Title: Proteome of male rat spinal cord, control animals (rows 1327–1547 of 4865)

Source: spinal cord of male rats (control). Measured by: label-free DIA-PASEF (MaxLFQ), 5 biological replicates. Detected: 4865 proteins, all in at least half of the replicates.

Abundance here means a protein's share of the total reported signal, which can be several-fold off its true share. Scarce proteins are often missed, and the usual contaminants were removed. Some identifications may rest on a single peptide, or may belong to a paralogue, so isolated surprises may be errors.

Anp32a/Anp32b (Acidic leucine-rich nuclear phosphoprotein 32 family member A) [P49911]: 0.012%; D2hgdh (D-2-hydroxyglutarate dehydrogenase, mitochondrial) [P84850]: 0.012%; Epn1 (Epsin-1) [O88339]: 0.012%; Cavin1 (Caveolae-associated protein 1) [P85125]: 0.012%; Doc2b/Rph3a (Double C2-like domain-containing protein beta) [P70610]: 0.012%; Gss (Glutathione synthetase) [P46413]: 0.012%; Pdk1 ([Pyruvate dehydrogenase (acetyl-transferring)] kinase isozyme 1, mitochondrial) [Q63065]: 0.012%; Atg4b (Cysteine protease ATG4B) [A0A0G2QC33]: 0.012%; Sec61a1 (Protein transport protein Sec61 subunit alpha isoform 1) [P61621]: 0.012%; Arcn1 (Coatomer subunit delta) [Q66H80]: 0.012%; Clic1 (Chloride intracellular channel protein 1) [Q6MG61]: 0.012%; Slc13a3 (Na(+)/dicarboxylate cotransporter 3) [Q9Z0Z5]: 0.012%; Ptbp2 (Polypyrimidine tract-binding protein 2) [Q66H20]: 0.012%; Abhd16a (Phosphatidylserine lipase ABHD16A) [Q6MG55]: 0.012%; Nlgn1/Nlgn2 (Neuroligin-1) [Q62765]: 0.012%; Tmem11 (Transmembrane protein 11, mitochondrial) [B0BN86]: 0.012%; Nt5c2 (Cytosolic purine 5'-nucleotidase) [D3ZMY7]: 0.012%; Atxn10 (Ataxin-10) [Q9ER24]: 0.012%; Mpi (Mannose-6-phosphate isomerase) [Q68FX1]: 0.012%; Plxna3 (Plexin-A3) [D3ZPX4]: 0.012%; Hcfc1 (Host cell factor 1) [D3ZN95]: 0.012%; Dnaja1 (DnaJ homolog subfamily A member 1) [P63036]: 0.012%; Tagln/Tagln3 (Transgelin) [P31232]: 0.011%; Sgta (Small glutamine-rich tetratricopeptide repeat-containing protein alpha) [O70593]: 0.011%; Tiprl (TIP41-like protein) [A2VCX1]: 0.011%; Hdgf (Hepatoma-derived growth factor) [Q8VHK7]: 0.011%; Copb1 (Coatomer subunit beta) [P23514]: 0.011%.
Faim2 (Protein lifeguard 2) [O88407]: 0.011%; Srsf6 (Serine/arginine-rich splicing factor 6) [G3V6S8]: 0.011%; Nrxn3 (Neurexin-3) [Q07310]: 0.011%; Fam210a (Protein FAM210A) [Q5XIJ4]: 0.011%; Iqsec3 (IQ motif and SEC7 domain-containing protein 3) [Q76M68]: 0.011%; Ptprs (Receptor-type tyrosine-protein phosphatase S) [Q64605]: 0.011%; Cbs (Cystathionine beta-synthase) [P32232]: 0.011%; Cep41 (Centrosomal protein of 41 kDa) [Q4KM37]: 0.011%; Tyro3 (Tyrosine-protein kinase receptor TYRO3) [P55146]: 0.011%; Map1lc3b (Microtubule-associated protein 1 light chain 3 beta) [Q62625]: 0.011%; Rnps1 (RNA-binding protein with serine-rich domain 1) [Q6AYK1]: 0.011%; Tcea1 (Transcription elongation factor A protein 1) [Q4KLL0]: 0.011%; Them6 (Protein THEM6) [Q5XIE1]: 0.011%; Snph (Syntaphilin) [B5DF41]: 0.011%; Grb10 (Growth factor receptor-bound protein 10) [P0CE43]: 0.011%; M6pr (Cation-dependent mannose-6-phosphate receptor) [Q6AY20]: 0.011%; Acaa1a/Acaa1b (3-ketoacyl-CoA thiolase A, peroxisomal) [P21775]: 0.011%; Gtpbp1 (GTP-binding protein 1) [D2XV59]: 0.011%; Madd (MAP kinase-activating death domain protein) [O08873]: 0.011%; Gk (Glycerol kinase) [Q63060]: 0.011%; Pde1b (Dual specificity calcium/calmodulin-dependent 3',5'-cyclic nucleotide phosphodiesterase 1B) [Q01066]: 0.011%; Mgll (Monoglyceride lipase) [Q8R431]: 0.011%; Ctnnd2 (Catenin delta-2) [O35116]: 0.011%; Eif3d (Eukaryotic translation initiation factor 3 subunit D) [Q6AYK8]: 0.011%; Mccc1 (Methylcrotonoyl-CoA carboxylase subunit alpha, mitochondrial) [Q5I0C3]: 0.011%; Ptprn (Receptor-type tyrosine-protein phosphatase-like N) [Q63259]: 0.011%; Aldh3a1/Aldh3a2 (Aldehyde dehydrogenase, dimeric NADP-preferring) [P11883]: 0.011%.
Clec2l (C-type lectin domain family 2 member L) [Q0ZCA7]: 0.011%; Dusp15 (Dual specificity protein phosphatase 15) [B4F7B7]: 0.011%; Prxl2b (Prostamide/prostaglandin F synthase) [D3ZVR7]: 0.011%; Cops8 (COP9 signalosome complex subunit 8) [Q6P4Z9]: 0.011%; Arfip2 (Arfaptin-2) [Q6AY65]: 0.011%; Idi1 (Isopentenyl-diphosphate Delta-isomerase 1) [O35760]: 0.011%; Pacsin2 (Protein kinase C and casein kinase substrate in neurons 2 protein) [Q9QY17]: 0.011%; Vamp7 (Vesicle-associated membrane protein 7) [Q9JHW5]: 0.011%; Ndufb1 (NADH dehydrogenase [ubiquinone] 1 beta subcomplex subunit 1) [P0DN35]: 0.011%; Pycr2 (Pyrroline-5-carboxylate reductase 2) [Q6AY23]: 0.011%; Aldh1b1 (Aldehyde dehydrogenase X, mitochondrial) [Q66HF8]: 0.011%; Pdk2 ([Pyruvate dehydrogenase (acetyl-transferring)] kinase isozyme 2, mitochondrial) [Q64536]: 0.011%; Pmpcb (Mitochondrial-processing peptidase subunit beta) [Q03346]: 0.011%; Hdhd2 (Haloacid dehalogenase-like hydrolase domain-containing protein 2) [Q6AYR6]: 0.011%; Nfs1 (Cysteine desulfurase) [Q99P39]: 0.011%; Pclo (Protein piccolo) [Q9JKS6]: 0.011%; Ruvbl1 (RuvB-like 1) [P60123]: 0.011%; Dynlrb1 (Dynein light chain roadblock-type 1) [P62628]: 0.011%; S1pr1 (Sphingosine 1-phosphate receptor 1) [P48303]: 0.011%; Crk (Adapter molecule crk) [Q63768]: 0.011%; Syt12 (Synaptotagmin-12) [P97610]: 0.011%; Prkacb (cAMP-dependent protein kinase catalytic subunit beta) [P68182]: 0.011%; Uqcc2 (Ubiquinol-cytochrome-c reductase complex assembly factor 2) [B5DFN3]: 0.011%; Gdpd1 (Lysophospholipase D GDPD1) [Q0VGK4]: 0.011%; Erc1 (ELKS/Rab6-interacting/CAST family member 1) [Q811U3]: 0.011%; Fkbp1b (Peptidyl-prolyl cis-trans isomerase FKBP1B) [P97534]: 0.011%; B2m (Beta-2-microglobulin) [P07151]: 0.011%.
Mt-nd3 (NADH-ubiquinone oxidoreductase chain 3) [P05506]: 0.011%; Grm5 (Metabotropic glutamate receptor 5) [P31424]: 0.011%; Map7d1 (MAP7 domain-containing protein 1) [A0A8I5ZM56]: 0.011%; Camlg (Guided entry of tail-anchored proteins factor CAMLG) [Q6DGG9]: 0.011%; Pdlim4 (PDZ and LIM domain protein 4) [P36202]: 0.011%; Rimbp2 (RIMS-binding protein 2) [Q9JIR1]: 0.011%; Stub1 (E3 ubiquitin-protein ligase CHIP) [A6HD62]: 0.011%; Prune2 (Protein prune homolog 2) [Q5BJR4]: 0.011%; Sgpl1 (Sphingosine-1-phosphate lyase 1) [Q8CHN6]: 0.011%; Exoc4 (Exocyst complex component 4) [Q62824]: 0.011%; Pdap1 (28 kDa heat- and acid-stable phosphoprotein) [Q62785]: 0.011%; Mtfr1l (Mitochondrial fission regulator 1-like) [Q5XII9]: 0.011%; Sult4a1 (Sulfotransferase 4A1) [P63047]: 0.011%; Cr1l (Complement component receptor 1-like protein) [Q63135]: 0.011%; Unc45a (Protein unc-45 homolog A) [Q32PZ3]: 0.011%; Eif4a3 (Eukaryotic initiation factor 4A-III) [Q3B8Q2]: 0.011%; Ssr1 (Translocon-associated protein subunit alpha) [Q7TPJ0]: 0.011%; Pmpca (Mitochondrial-processing peptidase subunit alpha) [P20069]: 0.011%; Eif3h (Eukaryotic translation initiation factor 3 subunit H) [Q6P9U8]: 0.011%; Stam2 (Signal transducing adapter molecule 2) [Q5XHY7]: 0.011%; Gnb4 (Guanine nucleotide-binding protein subunit beta-4) [O35353]: 0.011%; Higd1a (HIG1 domain family member 1A, mitochondrial) [Q8VH49]: 0.01%; Eif6 (Eukaryotic translation initiation factor 6) [Q3KRD8]: 0.01%; Arsb (Arylsulfatase B) [P50430]: 0.01%; Mesd (LRP chaperone MESD) [Q5U2R7]: 0.01%; Nup85 (Nuclear pore complex protein Nup85) [Q4QQS8]: 0.01%; Gjc2 (Gap junction gamma-2 protein) [Q80XF7]: 0.01%.
Lypla1 (Acyl-protein thioesterase 1) [P70470]: 0.01%; Pgrmc2 (Membrane-associated progesterone receptor component 2) [Q5XIU9]: 0.01%; Cadm1 (Cell adhesion molecule 1) [Q6AYP5]: 0.01%; Gda (Guanine deaminase) [Q9WTT6]: 0.01%; Snx27 (Sorting nexin-27) [Q8K4V4]: 0.01%; Gpr37l1 (G-protein coupled receptor 37-like 1) [Q9QYC5]: 0.01%; Pcbd1 (Pterin-4-alpha-carbinolamine dehydratase) [P61459]: 0.01%; Tuba8 (Tubulin alpha-8 chain) [Q6AY56]: 0.01%; Hnrnph2 (Heterogeneous nuclear ribonucleoprotein H2) [Q6AY09]: 0.01%; Sec13 (Protein SEC13 homolog) [Q5XFW8]: 0.01%; Slc17a7 (Vesicular glutamate transporter 1) [Q62634]: 0.01%; Bcar1 (Breast cancer anti-estrogen resistance protein 1) [Q63767]: 0.01%; Tanc2 (Protein TANC2) [F1LTE0]: 0.01%; Sae1 (SUMO-activating enzyme subunit 1) [Q6AXQ0]: 0.01%; Snrpb/Snrpn (Small nuclear ribonucleoprotein-associated protein B) [P17136]: 0.01%; Clns1a (Methylosome subunit pICln) [Q04753]: 0.01%; Timm9 (Mitochondrial import inner membrane translocase subunit Tim9) [Q9WV97]: 0.01%; Isyna1 (Inositol-3-phosphate synthase 1) [Q6AYK3]: 0.01%; Emc8 (ER membrane protein complex subunit 8) [Q5FVL2]: 0.01%; Pip5k1a/Pip5k1b/Pip5k1c (Phosphatidylinositol 4-phosphate 5-kinase type-1 alpha) [D3ZSI8]: 0.01%; Akap7 (A-kinase anchor protein 7 isoforms delta and gamma) [Q6JP77]: 0.01%; Ppp1r37 (Protein phosphatase 1 regulatory subunit 37) [B2RYF1]: 0.01%; Fabp3 (Fatty acid-binding protein, heart) [P07483]: 0.01%; Tpd52l2 (Tumor protein D54) [Q6PCT3]: 0.01%; Dtnb (Dystrobrevin beta) [P84060]: 0.01%; Mvk (Mevalonate kinase) [P17256]: 0.01%; Rabggtb (Geranylgeranyl transferase type-2 subunit beta) [Q08603]: 0.01%.
Rbbp7 (Histone-binding protein RBBP7) [Q71UF4]: 0.01%; Ermp1 (Endoplasmic reticulum metallopeptidase 1) [Q6UPR8]: 0.01%; Eif2s3/Eif2s3y (Eukaryotic translation initiation factor 2 subunit 3, X-linked) [P81795]: 0.01%; Clip1 (CAP-Gly domain-containing linker protein 1) [Q9JK25]: 0.01%; App (Amyloid-beta precursor protein) [P08592]: 0.01%; Clu (Clusterin) [P05371]: 0.01%; Crym (Ketimine reductase mu-crystallin) [Q9QYU4]: 0.01%; Txnrd2 (Thioredoxin reductase 2, mitochondrial) [Q9Z0J5]: 0.01%; Tmem100 (Transmembrane protein 100) [Q569C0]: 0.01%; Ssbp1 (Single-stranded DNA-binding protein, mitochondrial) [P28042]: 0.01%; Rnf114 (E3 ubiquitin-protein ligase RNF114) [Q6J2U6]: 0.01%; Emc3 (ER membrane protein complex subunit 3) [Q5U2V8]: 0.01%; Pam (Peptidylglycine alpha-amidating monooxygenase) [P14925]: 0.01%; Tmem163 (Transmembrane protein 163) [A9CMA6]: 0.01%; Thrap3 (Thyroid hormone receptor-associated protein 3) [Q5M7V8]: 0.01%; Arfgef1 (Brefeldin A-inhibited guanine nucleotide-exchange protein 1) [D4A631]: 0.01%; Eif3i (Eukaryotic translation initiation factor 3 subunit I) [B0BNA7]: 0.0099%; Eif3b (Eukaryotic translation initiation factor 3 subunit B) [Q4G061]: 0.0099%; Rab8a (Ras-related protein Rab-8A) [P35280]: 0.0099%; Cdc42bpa (Serine/threonine-protein kinase MRCK alpha) [O54874]: 0.0099%; Hexb (Beta-hexosaminidase subunit beta) [Q6AXR4]: 0.0099%; Pnpla8 (Calcium-independent phospholipase A2-gamma) [D3ZRC4]: 0.0099%; Dnajb6 (DnaJ homolog subfamily B member 6) [Q6AYU3]: 0.0099%; Nadk2 (NAD kinase 2, mitochondrial) [Q1HCL7]: 0.0099%; Faf2 (FAS-associated factor 2) [Q5BK32]: 0.0099%; Arl2 (ADP-ribosylation factor-like protein 2) [O08697]: 0.0099%; Synj2bp (Synaptojanin-2-binding protein) [Q9WVJ4]: 0.0099%.
Csnk1g1/Csnk1g3 (Casein kinase I isoform gamma-1) [Q62761]: 0.0098%; Glg1 (Golgi apparatus protein 1) [Q62638]: 0.0098%; Cept1 (Choline/ethanolaminephosphotransferase 1) [Q6AXM5]: 0.0098%; Acot1/Acot2 (Acyl-coenzyme A thioesterase 1) [O88267]: 0.0098%; Rab4b (Ras-related protein Rab-4B) [P51146]: 0.0098%; Adam10 (Disintegrin and metalloproteinase domain-containing protein 10) [Q10743]: 0.0098%; Nlrx1 (NLR family member X1) [Q5FVQ8]: 0.0098%; Dnajb11 (DnaJ homolog subfamily B member 11) [Q6TUG0]: 0.0097%; Rpl38 (Large ribosomal subunit protein eL38) [P63174]: 0.0097%; Chp1 (Calcineurin B homologous protein 1) [P61023]: 0.0097%; Rexo2 (Oligoribonuclease, mitochondrial) [Q5U1X1]: 0.0097%; Slc38a3 (Sodium-coupled neutral amino acid transporter 3) [Q9JHZ9]: 0.0097%; Eif4e (Eukaryotic translation initiation factor 4E) [P63074]: 0.0097%; Htt (Huntingtin) [P51111]: 0.0096%; Kif3c (Kinesin-like protein KIF3C) [O55165]: 0.0096%; Rmdn1 (Regulator of microtubule dynamics protein 1) [Q4G069]: 0.0096%; Poglut1 (Protein O-glucosyltransferase 1) [G3V9D0]: 0.0096%; Aimp2 (Aminoacyl tRNA synthase complex-interacting multifunctional protein 2) [Q32PX2]: 0.0096%; Phka1 (Phosphorylase b kinase regulatory subunit alpha, skeletal muscle isoform) [Q64649]: 0.0096%; Magoh (Protein mago nashi homolog) [Q27W02]: 0.0096%; Inpp4a (Inositol polyphosphate-4-phosphatase type I A) [Q62784]: 0.0096%; Sparc (SPARC) [P16975]: 0.0096%; Osgep (tRNA N6-adenosine threonylcarbamoyltransferase) [Q9WVS2]: 0.0096%; Tjp1 (Tight junction protein ZO-1) [A0A0G2K2P5]: 0.0095%; Acot8 (Acyl-coenzyme A thioesterase 8) [Q8VHK0]: 0.0095%; Nubp1 (Cytosolic Fe-S cluster assembly factor NUBP1) [Q5I0L4]: 0.0095%; Asah1 (Acid ceramidase) [Q6P7S1]: 0.0095%.
Fam98a (Protein FAM98A) [Q5FWT1]: 0.0095%; Pir (Pirin) [Q5M827]: 0.0095%; Akr1b7 (Aldo-keto reductase family 1 member B7) [Q5RJP0]: 0.0095%; Cdip1 (Cell death-inducing p53-target protein 1) [Q5U2U6]: 0.0095%; Tkfc (Triokinase/FMN cyclase) [Q4KLZ6]: 0.0094%; Gfm1 (Elongation factor G, mitochondrial) [Q07803]: 0.0094%; Numb (Protein numb homolog) [Q2LC84]: 0.0094%; Vgf (Neurosecretory protein VGF) [P20156]: 0.0094%; Pecam1 (Platelet endothelial cell adhesion molecule) [Q3SWT0]: 0.0094%; Rps6ka1 (Ribosomal protein S6 kinase alpha-1) [Q63531]: 0.0094%; Ralb (Ras-related protein Ral-B) [P36860]: 0.0094%; Rbbp9 (Serine hydrolase RBBP9) [O88350]: 0.0094%; Msra (Mitochondrial peptide methionine sulfoxide reductase) [Q923M1]: 0.0094%; Pdcd6 (Programmed cell death protein 6) [G3V7W1]: 0.0094%; Gstz1 (Maleylacetoacetate isomerase) [P57113]: 0.0094%; Tpp1 (Tripeptidyl-peptidase 1) [Q9EQV6]: 0.0094%; Bckdha (2-oxoisovalerate dehydrogenase subunit alpha, mitochondrial) [P11960]: 0.0093%; Slc25a13 (Electrogenic aspartate/glutamate antiporter SLC25A13, mitochondrial) [F1LZW6]: 0.0093%; Preb (Guanine nucleotide-exchange factor SEC12) [Q9WTV0]: 0.0093%; Scd1/Scd2 (Acyl-CoA desaturase 1) [P07308]: 0.0093%; Cacng2 (Voltage-dependent calcium channel gamma-2 subunit) [Q71RJ2]: 0.0093%; Elp1 (Elongator complex protein 1) [Q8VHU4]: 0.0093%; Tuba1c (Tubulin alpha-1C chain) [Q6AYZ1]: 0.0093%; Pdcd10 (Programmed cell death protein 10) [Q6NX65]: 0.0093%; Ptpn9 (Tyrosine-protein phosphatase non-receptor type 9) [Q641Z2]: 0.0093%; Pcca (Propionyl-CoA carboxylase alpha chain, mitochondrial) [P14882]: 0.0093%; Rasgrf2 (Ras-specific guanine nucleotide-releasing factor 2) [Q99JE4]: 0.0093%.
Iah1 (Isoamyl acetate-hydrolyzing esterase 1 homolog) [Q711G3]: 0.0093%; Agps (Alkyldihydroxyacetonephosphate synthase, peroxisomal) [Q9EQR2]: 0.0093%; Trappc2l (Trafficking protein particle complex subunit 2-like protein) [B2RYU6]: 0.0092%; Vps45 (Vacuolar protein sorting-associated protein 45) [O08700]: 0.0092%; Xpnpep1 (Xaa-Pro aminopeptidase 1) [O54975]: 0.0092%.